# Mus musculus Agpat2 (1-acyl-sn-glycerol-3-phosphate acyltransferase beta)

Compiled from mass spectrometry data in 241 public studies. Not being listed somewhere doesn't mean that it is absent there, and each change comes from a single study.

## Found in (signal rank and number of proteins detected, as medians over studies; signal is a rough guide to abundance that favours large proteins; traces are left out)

- adipose tissue [rank 170 of 6500 (1 study)]
- gonadal white adipocytes [rank 220 of 7600 (1 study)]
- gonadal adipose tissue [rank 370 of 6400 (1 study)]
- brown adipose tissue [rank 330 of 3800 (12 studies, middle half 190 to 470)]
- subcutaneous white adipose tissue [rank 460 of 6100 (3 studies, 380 to 590)]
- epididymal white adipose tissue [rank 540 of 5500 (4 studies, 310 to 940)]
- gonadal white adipose tissue [rank 350 of 1000 (1 study)]
- tendon [rank 670 of 3600 (1 study)]
- small intestine epithelium [rank 790 of 4200 (2 studies, 790 to 800)]
- subcutaneous adipose tissue [rank 960 of 6200 (2 studies, 140 to 1800)]
- visceral adipose tissue [rank 1100 of 6300 (2 studies, 200 to 1900)]
- thoracic aorta [rank 1400 of 7900 (1 study)]
- intestinal epithelial cells [rank 1300 of 7300 (1 study)]
- intestinal villus [rank 510 of 1000 (1 study)]
- 3T3-L1 adipocytes [rank 780 of 2200 (1 study)]
- liver [rank 1200 of 4800 (87 studies, middle half 1100 to 1500)]
- gastric epithelial cells [rank 1200 of 4400 (1 study)]
- hepatoma cells [rank 1800 of 8600 (1 study)]
- small intestine [rank 1600 of 6000 (2 studies, 1100 to 2200)]
- cardiomyocytes [rank 1700 of 5800 (2 studies, 1400 to 1900)]
- pancreatic cancer organoids [rank 1600 of 5100 (1 study)]
- primary hepatocytes [rank 1600 of 4900 (2 studies, 1300 to 1900)]
- aorta [rank 1500 of 4400 (3 studies, 1000 to 1700)]
- cecal submucosal edema [rank 1000 of 2100 (1 study)]
- jejunum [rank 1700 of 5400 (3 studies, 1600 to 4300)]
- colon epithelial cells [rank 1800 of 5800 (4 studies, 1500 to 3000)]
- Hoxb8-derived neutrophils [rank 1500 of 3900 (1 study)]
- hepatocytes [rank 1800 of 3900 (5 studies, 520 to 2600)]
- lung neutrophils [rank 1800 of 4000 (2 studies, 1800 to 1900)]
- heart [rank 2300 of 5900 (7 studies, 1200 to 4300)]
- colon epithelium (Mus musculus with Citrobacter rodentium) [rank 2400 of 6300 (1 study)]
- synovial fluid cells [rank 1700 of 3100 (1 study)]
- late 2-cell embryo [rank 2200 of 5200 (2 studies, 1500 to 3000)]
- lymph node fibroblastic reticular cells [rank 1600 of 2800 (1 study)]
- mammary xenograft tumor (Homo sapiens with Mus musculus) [rank 2800 of 8100 (1 study)]
- bone marrow neutrophils [rank 2000 of 4000 (3 studies, 530 to 2200)]
- sperm [rank 2100 of 4200 (3 studies, 1500 to 2200)]
- late 1-cell embryo [rank 2400 of 5200 (2 studies, 1800 to 3100)]
- ileum [rank 2600 of 6100 (1 study)]
- oocytes [rank 2100 of 3600 (2 studies)]
- intestine [rank 3100 of 7800 (2 studies, 1900 to 4300)]
- heart left ventricle [rank 2600 of 5100 (2 studies, 2500 to 2700)]
- sciatic nerve [rank 3100 of 7000 (3 studies, 2600 to 3400)]
- MII oocytes [rank 2700 of 5200 (2 studies)]
- blastocyst [rank 2700 of 5100 (2 studies, 2600 to 2700)]
- embryonic stem cells [rank 3100 of 6800 (7 studies, 2500 to 4600)]
- left ventricle [rank 2700 of 4800 (3 studies, 1500 to 3300)]
- skeletal muscle [rank 2400 of 3700 (5 studies, 900 to 4900)]
- liver-recruited macrophages [rank 2700 of 4600 (1 study)]
- lineage-negative bone marrow cells [rank 2500 of 4000 (1 study)]
- stomach [rank 3500 of 7700 (3 studies, 3300 to 3800)]
- bone marrow [rank 3500 of 7600 (2 studies, 2200 to 4800)]
- pancreas [rank 3500 of 7400 (2 studies, 2600 to 4400)]
- colon [rank 3800 of 8800 (3 studies, 2900 to 4400)]
- blood myeloid cells [rank 3200 of 6000 (1 study)]
- full-grown oocytes [rank 2700 of 4200 (1 study)]
- spinal cord macrophages [rank 3900 of 8400 (1 study)]
- thymus [rank 3800 of 7900 (2 studies, 2400 to 5200)]
- morula [rank 2800 of 4300 (2 studies, 2100 to 3500)]
- nucleus pulposus [rank 2800 of 4300 (1 study)]
- pancreatic islets [rank 4000 of 8500 (2 studies, 3700 to 4300)]
- microglia [rank 3800 of 7400 (3 studies, 2000 to 4700)]
- embryonic fibroblasts [rank 3800 of 6900 (7 studies, 2200 to 5600)]
- cultured microglia [rank 3800 of 7000 (1 study)]
- natural killer cells [rank 3100 of 4600 (1 study)]
- calvaria [rank 3100 of 4600 (1 study)]
- kidney [rank 3900 of 7000 (8 studies, middle half 3300 to 4400)]
- lung [rank 4000 of 7300 (8 studies, middle half 3700 to 4200)]
- kidney glomerulus [rank 4400 of 8800 (1 study)]
- kidney tubules [rank 3800 of 6100 (2 studies, 3700 to 3800)]
- lung fibroblasts [rank 4100 of 7100 (1 study)]
- mini-oocytes [rank 4000 of 6000 (1 study)]
- fibroblasts [rank 4600 of 7900 (1 study)]
- proximal colon [rank 4000 of 5900 (1 study)]
- pelvis [rank 4200 of 6100 (1 study)]
- B16-F10 cells [rank 4700 of 7400 (1 study)]
- IMG microglial cells [rank 4900 of 8100 (1 study)]
- C2C12 cells [rank 4700 of 7200 (1 study)]
- testis [rank 5100 of 8400 (1 study)]
- CD8+ T cells [rank 4600 of 6800 (4 studies, 4500 to 4800)]
- spleen [rank 5200 of 8300 (3 studies, 4000 to 5600)]
- BV-2 cells [rank 5200 of 8100 (1 study)]
- pancreatic cancer cells [rank 4900 of 7100 (1 study)]
- glomeruli [rank 5900 of 9700 (1 study)]
- ovary [rank 5400 of 7900 (1 study)]

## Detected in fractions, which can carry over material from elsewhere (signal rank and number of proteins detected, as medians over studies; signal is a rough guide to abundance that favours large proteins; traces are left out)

- adipocytes, extracellular vesicles [rank 180 of 1800 (1 study)]
- gonadal white adipocytes, culture medium [rank 450 of 6900 (1 study)]
- brown adipocytes, mitochondria [rank 430 of 3200 (1 study)]
- liver, mitochondria [rank 520 of 2700 (1 study)]
- brown adipose tissue, mitochondria [rank 560 of 2700 (2 studies, 220 to 910)]
- intestine, integral membranes [rank 500 of 1900 (1 study)]
- lung, extracellular vesicles [rank 720 of 3600 (1 study)]
- liver, cytoplasm [rank 1100 of 6600 (1 study)]
- liver, membranes [rank 880 of 3500 (1 study)]
- bone marrow, membranes [rank 2200 of 8900 (1 study)]

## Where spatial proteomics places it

- endoplasmic reticulum and golgi apparatus [E14TG2a cells]

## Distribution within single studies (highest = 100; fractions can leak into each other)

- liver 100, kidney 9, brain 5
- cultured microglia 100, microglia 51, BV-2 cells 38
- liver 100, kidney 25, brain 8
- gonadal adipose tissue 100, subcutaneous white adipose tissue 79, small intestine 25, bone marrow 11, down to spleen 4
- sciatic nerve 100, paw skin 44, dorsal root ganglion 23
- fractions of 4T1 cells: 2800 g pellet 100, blebbisomes 88, motile vesicles 69, large extracellular vesicles 32, down to small extracellular vesicles 3

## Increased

- obese vs lean mice, ultracentrifugation-isolated AdEVs, in adipocyte-derived extracellular vesicles from epididymal white adipose tissue of male C57BL/6J mice, isolated by ultracentrifugation: 2× (n=4)
- obese vs lean mice, SEC-isolated AdEVs, in adipocyte-derived extracellular vesicles from epididymal white adipose tissue of male C57BL/6J mice, isolated by size-exclusion chromatography: 2.7× (n=4)
- cold (6 °C) for 7 days vs thermoneutrality (30 °C), in crude mitochondrial fraction from brown adipose tissue of adult mice: 6.4× (n=3)
- CD3/CD28 activation for 24 h vs non-stimulated, empty vector, in primary CD4+ T cells from mice transduced with an empty vector: 2.2× (n=4)
- CD3/CD28 activation for 48 h vs non-stimulated, empty vector, in primary CD4+ T cells from mice transduced with an empty vector: 3.1× (n=4)
- epithelial Dhps deletion vs floxed control, both infected with Citrobacter rodentium, in isolated colonic epithelial cells of mice: 2.3× (n=3)
- CYLD-deficient vs wild-type, day 4 of reprogramming, in mouse embryonic fibroblasts and early iPSC colonies during reprogramming with Yamanaka factors: 1.5× (n=3)
- 2iL to serum/LIF for 1 day vs 2iL, in mouse E14Tg2a embryonic stem cells: 3.6× (n=3)
- 2i + LIF medium vs serum + LIF medium, in 46C mouse embryonic stem cells: 1.6× (n=2)
- cardiac-specific Cox10 knockout vs wild type, in heart of young mice: 1.9× (n=5)
- Rbm20 R636Q knock-in vs wild type, in NP-40 soluble fraction of left ventricles of 14-17 week old mice: 1.3× (n=6)
- day 4 neutrophils vs day 0 progenitors, control cells, in neutrophils differentiated from mouse Hoxb8 cells for 4 days vs mouse Hoxb8 cell-derived progenitors, before differentiation: 11× (n=3)
- differentiated enterocyte-like state (Wnt inhibition with IWP-2) vs crypt-like state (Wnt stimulation with CHIR99021), in mini-gut organoids grown from mouse Lgr5+ intestinal stem cells in Matrigel: 3.6× (n=3)
- differentiated (Wnt inhibition, IWP-2) vs crypt-like (Wnt stimulation, CHIR99021), in mini-gut organoids grown in Matrigel from mouse Lgr5+ intestinal stem cells: 4× (n=3)
- 4 weeks vs 1 week of age, in kidney of C57BL/6J mice: 1.6× (n=10)
- Slc6a6 (TauT) knockout vs wild type, in Lin-negative leukemia stem cells sorted from spleens of leukemic mice: 1.8× (n=5)
- NPLC0393 vs no NPLC0393, both with CCl4, in liver of male C57BL/6 mice: 1.4× (n=3)
- postnatal day 15 vs day 10, in oocytes isolated from mouse ovaries: 1.6× (n=6)
- cerulein-induced acute pancreatitis vs sham, in pancreas of mice: 1.5× (n=6)
- cold (5 °C) vs thermoneutral (30 °C), 3 weeks, in subcutaneous white adipose tissue of male C57BL/6J mice: 3.6× (n=5)
- 5% protein vs 20% protein diet, both high-carbohydrate, wild type, in white adipose tissue of mice: 2.3× (n=4)

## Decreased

- Lactobacillus reuteri lysate vs untreated, day 8 of differentiation, in 3T3-L1 adipocytes differentiated in culture: 2.1× (n=4)
- activated vs naive, in primary B cells from mouse lymph nodes: 6.9× (n=3)
- LPS and IL-4 (24 h) vs naive, in CD19+ B cells sorted from lymph nodes of adult C57BL/6 mice: 2.8× (n=3)
- anti-CD40 (40 h) vs naive, in B cells purified from lymph nodes of adult C57BL/6 mice: 5.7× (n=3)
- anti-CD40 + IL-4 (40 h) vs naive, in B cells purified from lymph nodes of adult C57BL/6 mice: 3.4× (n=3)
- anti-IgM + anti-CD40 (40 h) vs naive, in B cells purified from lymph nodes of adult C57BL/6 mice: quantified only in naive (n=3)
- anti-IgM + anti-CD40 + IL-4 (40 h) vs naive, in B cells purified from lymph nodes of adult C57BL/6 mice: 7.1× (n=3)
- high-fat diet vs normal chow diet, in interscapular brown adipose tissue of mice: 1.6× (n=4)
- 12 weeks high-fat diet vs chow diet, in wild type, in brown adipose tissue of mice: 1.5× (n=4)
- Emc3 knockout vs floxed control, in brown adipose tissue of mice: 1.5× (n=3)
- CD3/CD28 stimulation for 48 h vs not stimulated, Foxk1 knockout, in CD8+ T cells from wild-type mice: 1.5× (n=4)
- 48 h of epiblast-like cell induction vs untreated, in mouse embryonic stem cells (E14TG2a) differentiated towards epiblast-like cells: 2× (n=4)
- 72 h of epiblast-like cell induction vs untreated, in mouse embryonic stem cells (E14TG2a) differentiated towards epiblast-like cells: 2.8× (n=4)
- serum/LIF steady state vs 2iL ground state, in mouse E14Tg2a embryonic stem cells: 1.5× (n=3)
- 8 weeks high-fat diet vs 8 weeks regular chow, in epididymal visceral white adipose tissue of mice: 4.1× (n=5)
- 4 weeks high-fat diet then 4 weeks chow vs 8 weeks regular chow, in epididymal visceral white adipose tissue of mice: 8.6× (n=5)
- 72 h vs 0 h, in mouse embryonic stem cell-derived gastruloids: quantified only in 0 h (n=3)
- 96 h vs 0 h, in mouse embryonic stem cell-derived gastruloids: quantified only in 0 h (n=3)
- 120 h vs 0 h, in mouse embryonic stem cell-derived gastruloids: quantified only in 0 h (n=3)
- medium from Atg7 knockout adipocytes vs medium from wild type adipocytes, both on high-fat diet, in medium conditioned for 24 h by gonadal white adipose tissue adipocytes from high-fat-diet-fed mice: 2.4× (n=4)
- heterozygous Chchd10 mutant knock-in vs wild type, in heart tissue of mice: 1.7× (n=4)
- DEN-induced tumor vs saline-treated liver, in mitochondria isolated from liver of adult C3H/HeJ mice: 1.7× (n=8)
- CCl4 vs olive oil control, in liver of male C57BL/6 mice: 1.5× (n=3)
- hepatocyte Tsc1 knockout vs wild type, in livers of adult female mice after 24 h fasting: 1.4× (n=4)
- hepatocyte Tsc1 knockout with RagA GTP vs wild type, in livers of adult female mice after 24 h fasting: 1.5× (n=4)
- Suox knockout vs wild type, in liver of mice: 1.8× (n=5)
- liver-specific Lonp1 knockout vs wild type, in liver of mice: 2.8× (n=3)
- Ndufs4 knockout vs non-targeting control, in allograft tumors of mouse melanoma cells grown in C57BL/6 mice: 1.4× (n=4)
- 4F mini-oocytes (day 21) vs in vivo fully grown oocytes, in oocyte-like cells (mini-oocytes) induced in culture from mouse embryonic stem cells vs fully grown oocytes collected from ovaries of mice: 2.1× (n=3)
- 8F mini-oocytes (day 21) vs in vivo fully grown oocytes, in oocyte-like cells (mini-oocytes) induced in culture from mouse embryonic stem cells vs fully grown oocytes collected from ovaries of mice: 2.1× (n=3)
- Mov10l1 conditional knockout vs littermate control, in testes of adult mice: 6.3× (n=5)

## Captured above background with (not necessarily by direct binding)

- anti-ARGLU1 pull-down vs IgG, both dexamethasone-treated, in RIME antibody pull-downs from mouse Neuro-2a cells: quantified only in ARGLU1 dexamethasone (n=2)

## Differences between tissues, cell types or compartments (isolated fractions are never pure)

- MoVes vs small EVs, in extracellular vesicles from mouse 4T1 breast cancer cells: 22× higher (n=3)
- MoVes vs large EVs, in extracellular vesicles from mouse 4T1 breast cancer cells: 1.7× higher (n=3)
- kidney vs brain, in Mus musculus: 3.2× higher (n=2)
- liver vs brain, in Mus musculus: 19× higher (n=2)
- liver vs brain, in Mus musculus: 13× higher (n=2)
- epithelial cell-enriched fraction vs whole jejunum tissue, in Mus musculus: 1.9× higher (n=9)
- tendon vs central muscle, in soleus muscle of mice, dissected into parts: quantified only in tendon (n=4)
- tendon vs muscle-tendon junction, in soleus muscle of mice, dissected into parts: 24× higher (n=4)